## Lama2 (Laminin subunit alpha 2), Rattus norvegicus

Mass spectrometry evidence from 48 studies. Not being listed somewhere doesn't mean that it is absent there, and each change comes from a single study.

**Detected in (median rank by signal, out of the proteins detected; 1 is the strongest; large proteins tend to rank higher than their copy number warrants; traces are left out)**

- neurointermediate lobe of pituitary; no. 200 of 7400 (2 studies, 81 to 330)
- trigeminal ganglion; no. 170 of 4800 (1 study)
- right atrium; no. 250 of 5700 (1 study)
- left atrium; no. 250 of 5600 (1 study)
- left ventricle; no. 250 of 5400 (1 study)
- right ventricle; no. 250 of 5300 (1 study)
- heart left ventricle; no. 230 of 3300 (5 studies, 36 to 790)
- heart; no. 260 of 3200 (10 studies, middle half 180 to 350)
- cardiomyocyte-neuron co-culture; no. 240 of 2500 (1 study)
- plantaris muscle; no. 200 of 1100 (1 study)
- cochlea; no. 280 of 2000 (1 study)
- cerebrospinal fluid; no. 220 of 990 (1 study)
- skeletal muscle; no. 490 of 3400 (1 study)
- biotube graft; no. 430 of 1600 (1 study)
- tibialis anterior muscle; no. 370 of 640 (1 study)
- submandibular gland; no. 1200 of 4700 (1 study)
- ependymal cells; no. 710 of 1100 (1 study)
- prostate; no. 1400 of 3900 (1 study)
- lung; no. 2200 of 7600 (2 studies, 1700 to 2700)
- ovary; no. 1600 of 2400 (1 study)
- testis; no. 2400 of 5600 (1 study)
- kidney; no. 2900 of 7300 (3 studies, 2600 to 3000)
- glomerulus; no. 2700 of 6200 (1 study)
- hippocampus; no. 3100 of 8000 (3 studies, 2900 to 5000)
- nucleus accumbens; no. 3000 of 5900 (2 studies, 2800 to 3300)
- frontal cortex; no. 3400 of 6700 (1 study)
- medial amygdala; no. 2900 of 4500 (1 study)
- Sertoli cells; no. 2900 of 4400 (1 study)
- INS-1 cells; no. 3500 of 5000 (1 study)

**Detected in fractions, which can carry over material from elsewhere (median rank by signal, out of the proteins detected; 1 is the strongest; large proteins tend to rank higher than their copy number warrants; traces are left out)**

- neonatal ventricular myocytes, culture medium; no. 130 of 620 (1 study)
- right ventricle, mitochondria; no. 260 of 2500 (1 study)
- heart, mitochondria; no. 220 of 790 (1 study)
- L6 myoblasts, membranes; no. 700 of 6200 (1 study)

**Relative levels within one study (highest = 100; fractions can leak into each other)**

- skeletal muscle 100, lung 20, testis 13, kidney 8

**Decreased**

- 1 day of differentiation vs undifferentiated myoblasts [membrane-enriched fraction of rat L6 myoblast cell line differentiated into myotubes]: 1.4x (n=3)
- 7-day myotubes vs undifferentiated myoblasts [membrane-enriched fraction of rat L6 myoblast cell line differentiated into myotubes]: 1.6x (n=3)
- Tbx18 transduction vs GFP transduction [neonatal rat ventricular myocytes in culture]: 1.4x (n=5)

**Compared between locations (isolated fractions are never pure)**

- outer fraction vs inner fraction [decellularized extracellular matrix from adult Sprague-Dawley rat adrenal cortex]: 7.3x higher (n=6)
- tubules vs glomeruli, after ex vivo perifusion [Rattus norvegicus]: 6.5x lower (n=3)
- lung vs kidney [Rattus norvegicus]: 2.2x higher (n=4)
- leg muscle vs kidney [Rattus norvegicus]: 13x higher (n=4)
- testis vs kidney [Rattus norvegicus]: 1.5x higher (n=4)